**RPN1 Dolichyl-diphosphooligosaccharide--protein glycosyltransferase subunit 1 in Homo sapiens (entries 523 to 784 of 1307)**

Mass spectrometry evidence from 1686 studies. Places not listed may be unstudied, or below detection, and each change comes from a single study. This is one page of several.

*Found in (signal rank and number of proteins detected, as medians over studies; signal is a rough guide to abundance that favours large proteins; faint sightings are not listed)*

- colon | rank 270 of 4300 (9 studies, middle half 220 to 290)
- iPSC-derived microglia | rank 280 of 4800 (4 studies, 81 to 450)
- paraganglioma | rank 240 of 3500 (1 study)
- Jurkat cells | rank 310 of 5600 (19 studies, middle half 240 to 430)
- H292 cells | rank 170 of 1700 (1 study)
- HCC38 cells | rank 130 of 960 (1 study)
- A549 cells (Homo sapiens with Influenza B virus) | rank 300 of 5300 (1 study)
- HSC-6 cells | rank 240 of 3200 (1 study)
- MDA-MB-231 cells | rank 270 of 4100 (40 studies, middle half 220 to 430)
- Mast97 cells | rank 390 of 8700 (1 study)
- MRC-5 cells | rank 250 of 3500 (3 studies, 130 to 300)
- thymus | rank 230 of 3100 (1 study)
- mature monocyte-derived dendritic cells (Homo sapiens with human herpesvirus 1) | rank 260 of 3800 (1 study)
- H226 cells | rank 240 of 3100 (1 study)
- HFF-1 cells (Homo sapiens with Monkeypox virus) | rank 230 of 3000 (1 study)
- brainstem organoids | rank 230 of 3000 (1 study)
- adipose-derived mesenchymal stromal cells | rank 32 of 57 (1 study)
- NCI-H23 cells | rank 310 of 5400 (2 studies, 140 to 490)
- mature scar | rank 160 of 1400 (1 study)
- BT40 cells | rank 290 of 4600 (1 study)
- A549 cells (Homo sapiens with Severe acute respiratory syndrome coronavirus 2) | rank 270 of 4100 (4 studies, 180 to 600)
- ventricular zone | rank 220 of 2600 (1 study)
- HBEC3-KT cells | rank 290 of 4600 (1 study)
- skin organoid epidermis | rank 360 of 7100 (1 study)
- ES-2 cells | rank 300 of 4800 (1 study)
- transplanted colon organoids | rank 300 of 4700 (1 study)
- breast tumor | rank 250 of 3200 (9 studies, middle half 140 to 260)
- iPSC-derived cortical neurons | rank 320 of 5500 (2 studies, 300 to 340)
- keratinocytes | rank 280 of 4100 (6 studies, 100 to 420)
- C1R cells | rank 210 of 2200 (1 study)
- platelets | rank 240 of 3100 (7 studies, 210 to 750)
- AsPC-1 cells | rank 280 of 4000 (3 studies, 230 to 430)
- SeAx cells | rank 260 of 3500 (1 study)
- glioblastoma | rank 260 of 3400 (8 studies, middle half 210 to 300)
- RPE1 cells | rank 240 of 3000 (6 studies, 130 to 330)
- MAST109 cells | rank 420 of 8700 (1 study)
- A375 cells | rank 340 of 5600 (16 studies, middle half 210 to 530)
- endometrial organoids | rank 150 of 1100 (1 study)
- small airway | rank 230 of 2600 (1 study)
- SK-N-BE(2)-C cells | rank 310 of 4700 (1 study)
- CFPAC-1 cells | rank 210 of 2200 (2 studies, 160 to 270)
- activated CD4+ T cells | rank 270 of 3400 (1 study)
- MEG-01 cells | rank 390 of 7300 (2 studies, 380 to 400)
- SaOS-2 cells | rank 340 of 5400 (2 studies, 47 to 620)
- NCI-H292 cells | rank 210 of 2000 (1 study)
- cervical squamous cell carcinoma cells | rank 370 of 6300 (1 study)
- synovial membrane | rank 390 of 7000 (1 study)
- air-liquid interface bronchial epithelial cultures (Homo sapiens with Rhinovirus C) | rank 200 of 1900 (1 study)
- cortical neurons | rank 220 of 2200 (1 study)
- SH-SY5Y cells | rank 390 of 7100 (15 studies, middle half 290 to 480)
- OVCAR-8 cells | rank 360 of 6000 (3 studies, 250 to 390)
- terminal ileum | rank 180 of 1500 (1 study)
- K562 cells | rank 360 of 5900 (23 studies, middle half 300 to 550)
- lung | rank 260 of 3100 (11 studies, middle half 210 to 340)
- Huh7 cells (Homo sapiens with Zika virus) | rank 200 of 1800 (1 study)
- microglia | rank 400 of 7200 (1 study)
- intracellular in epithelial cells (Pseudomonas aeruginosa with Homo sapiens) | rank 310 of 4200 (1 study)
- MelJuSo cells | rank 340 of 5000 (2 studies, 210 to 460)
- H1688 cells | rank 220 of 2200 (1 study)
- BE(2)-C cells | rank 350 of 5400 (2 studies, 240 to 460)
- SK-OV-3 cells | rank 300 of 3900 (5 studies, 140 to 840)
- PEER cells | rank 280 of 3400 (1 study)
- pheochromocytoma cells | rank 290 of 3600 (1 study)
- iPSC-derived macrophages | rank 320 of 4500 (4 studies, 170 to 400)
- A-498 cells | rank 350 of 5300 (2 studies, 240 to 460)
- midbrain organoids | rank 320 of 4400 (2 studies, 220 to 420)
- HPAF-II cells | rank 250 of 2700 (3 studies, 110 to 270)
- AC16 cells (Homo sapiens with Severe acute respiratory syndrome coronavirus 2) | rank 320 of 4400 (1 study)
- pancreatic stroma | rank 220 of 2000 (1 study)
- Capan-2 cells | rank 240 of 2400 (3 studies, 80 to 350)
- tumor-associated macrophages | rank 330 of 4700 (2 studies, 79 to 580)
- bile duct | rank 260 of 2800 (2 studies, 51 to 460)
- liver microtissues | rank 180 of 1300 (1 study)
- iPSC-derived midbrain progenitor cells | rank 400 of 6700 (1 study)
- maternal-fetal contact region | rank 170 of 1200 (1 study)
- RC-K8 cells | rank 440 of 7800 (1 study)
- LUHMES cells | rank 340 of 4700 (2 studies, 260 to 420)
- renal proximal tubular epithelial cells (Homo sapiens with BK polyomavirus) | rank 430 of 7500 (1 study)
- carotid atherosclerotic plaque | rank 270 of 3000 (2 studies, 120 to 430)
- KGN cells | rank 320 of 4100 (3 studies, 160 to 350)
- breast lobules | rank 150 of 900 (1 study)
- urinary bladder | rank 280 of 3100 (2 studies, 51 to 500)
- JSQ-3 cells | rank 290 of 3300 (1 study)
- 786-O cells | rank 200 of 1600 (3 studies, 180 to 240)
- mammary xenograft tumor (Homo sapiens with Mus musculus) | rank 450 of 8100 (1 study)
- EBC-1 cells | rank 360 of 5000 (2 studies, 330 to 380)
- ChiPS4 cells | rank 320 of 3900 (1 study)
- cartilage | rank 130 of 620 (1 study)
- renal proximal tubular epithelial cells | rank 440 of 7500 (1 study)
- intrahepatic cholangiocarcinoma cell lines | rank 260 of 2700 (1 study)
- dental pulp stem cells | rank 340 of 4400 (1 study)
- diffuse intrinsic pontine glioma cells | rank 260 of 2600 (1 study)
- ECRF24 cells | rank 300 of 3300 (1 study)
- blood platelets | rank 260 of 2600 (4 studies, 180 to 360)
- cytotrophoblast progenitor cells | rank 280 of 2900 (1 study)
- bone marrow | rank 320 of 3800 (2 studies, 270 to 380)
- HaCaT cells | rank 250 of 2300 (10 studies, middle half 200 to 330)
- iPSC-derived dopaminergic neurons | rank 490 of 8800 (1 study)
- kidney organoids | rank 320 of 3800 (2 studies, 170 to 480)
- CHME3 cells | rank 320 of 3800 (1 study)
- meningioma | rank 170 of 1100 (3 studies, 170 to 300)
- embryo | rank 180 of 1200 (1 study)
- triple-negative breast cancer cells | rank 250 of 2300 (1 study)
- colon organoids | rank 310 of 3300 (3 studies, 71 to 940)
- CD8+ T cell clones | rank 280 of 2800 (1 study)
- skin mast cells | rank 290 of 2900 (1 study)
- memory T cells | rank 400 of 5500 (1 study)
- CHP-212 cells | rank 240 of 1900 (1 study)
- jejunal enteroids | rank 440 of 6700 (1 study)
- chronic lymphocytic leukemia cells | rank 340 of 3800 (3 studies, 200 to 400)
- monocytes | rank 290 of 2900 (4 studies, 46 to 370)
- OCI-Ly1 cells | rank 480 of 7900 (1 study)
- OMM2.5 cells | rank 320 of 3400 (1 study)
- neural stem cell spheroids | rank 280 of 2600 (1 study)
- oral squamous cell carcinoma tissue | rank 220 of 1700 (1 study)
- A549-ACE2 cells (Homo sapiens with Severe acute respiratory syndrome-related coronavirus) | rank 410 of 5700 (1 study)
- hepatic progenitor cells | rank 320 of 3400 (1 study)
- vestibular schwannoma | rank 130 of 530 (1 study)
- kidney tubulointerstitium | rank 460 of 6800 (1 study)
- LS174T cells | rank 380 of 4700 (2 studies, 320 to 440)
- endometrium | rank 350 of 4000 (1 study)
- BEAS-2B cells | rank 280 of 2500 (3 studies, 120 to 320)
- kidney cortex | rank 380 of 4600 (2 studies, 340 to 420)
- adipose-derived stem cells | rank 310 of 3100 (1 study)
- lung fibroblasts on scaffold | rank 110 of 390 (1 study)
- iPSC-derived cardiomyocyte differentiation culture | rank 370 of 4400 (1 study)
- pancreatic tumor stroma | rank 250 of 1900 (1 study)
- CCRF-CEM cells | rank 340 of 3600 (1 study)
- fibroblastic foci | rank 250 of 2000 (2 studies, 230 to 280)
- uterosacral ligament | rank 170 of 870 (1 study)
- Caki-1 cells | rank 270 of 2200 (3 studies, 200 to 400)
- HPAC cells | rank 280 of 2400 (3 studies, 110 to 380)
- MCF7-TR cells | rank 200 of 1300 (1 study)
- A2780 cells | rank 450 of 6100 (4 studies, 240 to 880)
- neuroblastoma cells | rank 300 of 2700 (2 studies, 250 to 340)
- colon goblet cells | rank 480 of 6800 (1 study)
- MCF10A cells | rank 340 of 3400 (11 studies, middle half 220 to 410)
- visceral adipose tissue | rank 280 of 2300 (3 studies, 220 to 890)
- PL45 cells | rank 290 of 2500 (1 study)
- breast | rank 280 of 2300 (6 studies, 250 to 340)
- epithelial cells | rank 310 of 2900 (1 study)
- T cells | rank 360 of 3700 (7 studies, 210 to 610)
- cerebral thrombus | rank 140 of 530 (1 study)
- Patu-T cells | rank 310 of 2800 (1 study)
- HSB-2 cells | rank 340 of 3300 (1 study)
- double-positive cells | rank 460 of 5800 (1 study)
- duodenum | rank 220 of 1300 (2 studies, 170 to 270)
- right atrial appendage | rank 380 of 3900 (1 study)
- LOUCY cells | rank 360 of 3600 (1 study)
- epidermis | rank 230 of 1400 (6 studies, 100 to 660)
- WM-266-4 cells | rank 300 of 2500 (1 study)
- telencephalic organoids | rank 460 of 5900 (1 study)
- adipose tissue mast cells | rank 330 of 3000 (1 study)
- P12-ICHIKAWA cells | rank 350 of 3300 (1 study)
- LNCaP-abl cells | rank 260 of 1900 (1 study)
- MOLT-16 cells | rank 360 of 3400 (1 study)
- HPB-ALL cells | rank 350 of 3200 (1 study)
- HK-2 cells | rank 420 of 4600 (2 studies, 230 to 600)
- iPSC-derived skeletal muscle cells | rank 210 of 1200 (1 study)
- SK-MEL-239 cells | rank 420 of 4700 (1 study)
- LP-1 cells | rank 560 of 8100 (1 study)
- blood neutrophils | rank 360 of 3500 (10 studies, middle half 300 to 490)
- neurons | rank 470 of 5800 (1 study)
- amnion | rank 290 of 2100 (1 study)
- lung alveoli | rank 260 of 1700 (1 study)
- H1975 cells | rank 340 of 3000 (1 study)
- left atrium | rank 460 of 5300 (1 study)
- ileal surface epithelium | rank 200 of 1100 (1 study)
- DU145 cells | rank 500 of 6200 (2 studies, 330 to 660)
- HepaRG cells | rank 300 of 2200 (3 studies, 200 to 410)
- SK-BR-3 cells | rank 470 of 5600 (3 studies, 290 to 790)
- glomerulus | rank 270 of 1800 (5 studies, 220 to 290)
- MDA-MB-231-LM2 cells | rank 480 of 5600 (1 study)
- thoracic aorta | rank 530 of 6800 (1 study)
- A375R cells | rank 480 of 5600 (1 study)
- right atrium | rank 460 of 5200 (2 studies, 440 to 480)
- articular cartilage | rank 400 of 3800 (2 studies, 280 to 520)
- induced regulatory T cells | rank 380 of 3500 (1 study)
- hippocampal graft (Homo sapiens with Mus musculus) | rank 560 of 7600 (1 study)
- neutrophils | rank 350 of 2900 (5 studies, 200 to 1200)
- Burkitt lymphoma tumor | rank 450 of 4900 (1 study)
- HEK293 Flp-In cells | rank 590 of 8400 (1 study)
- LM2 cells | rank 560 of 7400 (1 study)
- ovary | rank 390 of 3600 (2 studies, 280 to 500)
- sperm | rank 330 of 2600 (9 studies, middle half 210 to 550)
- KARPAS-45 cells | rank 380 of 3400 (1 study)
- NCI-H2030 cells | rank 490 of 5600 (2 studies, 370 to 620)
- prefrontal cortex | rank 610 of 8500 (1 study)
- ALL-SIL cells | rank 380 of 3300 (1 study)
- MO3.13 cells | rank 300 of 2000 (3 studies, 160 to 680)
- intermediate monocytes | rank 430 of 4100 (1 study)
- naive T cells | rank 500 of 5400 (1 study)
- jejunal enterocytes | rank 530 of 6200 (1 study)
- OPM-2 cells | rank 620 of 8100 (1 study)
- SW48 cells | rank 400 of 3400 (1 study)
- esophagus | rank 360 of 2800 (6 studies, 110 to 660)
- HGEK-16 gingival keratinocytes (Homo sapiens with Aggregatibacter actinomycetemcomitans) | rank 400 of 3300 (1 study)
- HGEK-16 gingival keratinocytes | rank 380 of 3100 (1 study)
- thyroid | rank 300 of 1900 (3 studies, 170 to 630)
- 2-cell embryo | rank 540 of 6100 (1 study)
- cardiac organoids | rank 510 of 5200 (2 studies, 370 to 650)
- alveoli | rank 260 of 1400 (1 study)
- iPSC-derived midbrain dopaminergic neurons | rank 580 of 6800 (2 studies, 510 to 660)
- HGEK-16 gingival keratinocytes (Homo sapiens with Aggregatibacter aphrophilus) | rank 410 of 3300 (1 study)
- LN-18 cells | rank 340 of 2300 (1 study)
- hTERT RPE-1 cells | rank 600 of 7100 (3 studies, 260 to 1100)
- brain organoids (Homo sapiens with Oropouche virus) | rank 520 of 5200 (1 study)
- MFM223 and MDA-MB-231 cells | rank 600 of 6900 (1 study)
- teratoma | rank 420 of 3400 (1 study)
- MUTZ-3 cells | rank 470 of 4200 (1 study)
- melanoma | rank 620 of 7300 (3 studies, 260 to 960)
- BeWo b30 cells | rank 460 of 4000 (1 study)
- CD8+ T cells | rank 350 of 2400 (4 studies, 240 to 580)
- sensorimotor cortex | rank 410 of 3200 (1 study)
- conventional CD4+ T cells | rank 400 of 3000 (1 study)
- left ventricle | rank 520 of 5000 (5 studies, 480 to 1100)
- jejunal mucosa | rank 590 of 6400 (1 study)
- HCA2 fibroblasts | rank 330 of 2000 (1 study)
- regulatory T cells | rank 410 of 3100 (1 study)
- middle temporal gyrus | rank 420 of 3200 (1 study)
- CA1 region of hippocampus | rank 550 of 5300 (1 study)
- HMEC-1 cells | rank 430 of 3300 (1 study)
- bone marrow mesenchymal progenitor cells | rank 440 of 3500 (1 study)
- urothelial cells (Homo sapiens with BK polyomavirus) | rank 650 of 7500 (1 study)
- urothelial cells | rank 650 of 7500 (1 study)
- lung airway cells | rank 290 of 1500 (1 study)
- skin | rank 340 of 2000 (13 studies, middle half 250 to 470)
- SQ20B cells | rank 430 of 3200 (1 study)
- colon submucosa/wall | rank 420 of 3000 (1 study)
- retina | rank 490 of 4100 (2 studies, 330 to 640)
- HGEK-16 gingival keratinocytes (Homo sapiens with Aggregatibacter aphrophilus with Aggregatibacter actinomycetemcomitans) | rank 440 of 3300 (1 study)
- umbilical cord blood | rank 360 of 2200 (1 study)
- SUIT-2 cells | rank 370 of 2300 (2 studies, 260 to 490)
- glioblastoma tumor | rank 440 of 3100 (1 study)
- SUIT-2.028 cells | rank 320 of 1700 (1 study)
- rectal cancer | rank 490 of 4000 (1 study)
- epidermal keratinocytes | rank 430 of 2900 (3 studies, 120 to 440)
- skeletal muscle organoids | rank 240 of 920 (1 study)
- uterine fluid | rank 390 of 2400 (1 study)
- RPTEC/TERT1 cells | rank 460 of 3300 (2 studies, 330 to 600)
- placenta | rank 320 of 1600 (3 studies, 200 to 490)
- cortex-derived Silk-Ovarioids | rank 200 of 580 (1 study)
- Ramos cells | rank 540 of 4500 (5 studies, 170 to 710)
- JeKo-1 cells | rank 600 of 5500 (1 study)
- stem cell-derived islets | rank 560 of 4700 (1 study)
- HPDE cells | rank 410 of 2500 (1 study)
- high-grade glioma | rank 480 of 3500 (2 studies, 370 to 590)
- vertebral bone marrow | rank 230 of 760 (1 study)
- HD-MB03 cells | rank 540 of 4300 (2 studies, 530 to 550)
- B-ALL cells | rank 360 of 1800 (1 study)
- IMR-32 cells | rank 470 of 3200 (1 study)
- tonsil | rank 500 of 3600 (2 studies, 360 to 650)
- Caki-2 cells | rank 480 of 3300 (1 study)
- NBL-S cells | rank 530 of 3900 (1 study)
- gastric tumor tissue | rank 330 of 1500 (1 study)
- esophageal epithelium | rank 430 of 2500 (1 study)
- glomeruli | rank 340 of 1600 (3 studies, 340 to 670)
- skin epidermis | rank 130 of 240 (1 study)
- anterior lens capsule | rank 640 of 5500 (1 study)
- lymph node | rank 390 of 2000 (1 study)
- Huh7 xenograft tumor (Homo sapiens with Mus musculus) | rank 580 of 4400 (1 study)
- Purkinje cells | rank 510 of 3400 (1 study)